# Batyl alcohol

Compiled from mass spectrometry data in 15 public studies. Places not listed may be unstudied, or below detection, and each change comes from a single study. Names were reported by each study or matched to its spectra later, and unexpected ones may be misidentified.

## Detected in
- blood serum (Mus musculus)  2 studies
- blood plasma (Bos taurus)  1 study
- uterine fluid (Bos taurus)  1 study
- feces (Felis catus)  1 study
- PC-3 cells (Homo sapiens)  1 study
- K562 cells (Homo sapiens)  1 study
- feces (Homo sapiens)  1 study
- cerebellum (Homo sapiens)  1 study
- inferior temporal gyrus (Homo sapiens)  1 study
- HEK293 cells (Homo sapiens)  1 study
- bone marrow-derived macrophages (Mus musculus)  1 study
- duodenum (Rattus norvegicus)  1 study
- ileum (Rattus norvegicus)  1 study
- esophageal epithelium (Rattus norvegicus)  1 study
- feces (Sus scrofa)  1 study
- feces (Sus scrofa with Escherichia coli)  1 study
- feces (microbial community with Canis lupus familiaris)  1 study

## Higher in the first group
- feces of healthy adult domestic shorthair cats; clindamycin with placebo (days 26-28) vs baseline: 1.9x (n=8)

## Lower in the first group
- feces of healthy adult domestic shorthair research cats; clindamycin with synbiotic (end of 21-day treatment) vs baseline: 3.3x (n=7)